EIF3S1, Eukaryotic translation initiation factor 3 subunit J in Homo sapiens

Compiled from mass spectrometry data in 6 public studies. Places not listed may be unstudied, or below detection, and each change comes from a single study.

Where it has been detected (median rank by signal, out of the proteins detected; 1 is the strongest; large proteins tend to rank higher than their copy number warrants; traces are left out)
• coronary artery smooth muscle cells: no. 1100 of 3600 (2 studies, 970 to 1100)
• liver microtissues: no. 890 of 1300 (1 study)
• blood platelets: no. 1600 of 4100 (1 study)
• hTERT-BJ-5ta fibroblasts: no. 1200 of 2300 (1 study)

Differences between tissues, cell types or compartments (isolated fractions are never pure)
• blood vessels vs alveoli, in laser-microdissected formalin-fixed paraffin-embedded lung sections from people with idiopathic pulmonary fibrosis: 9.4x higher (n=3)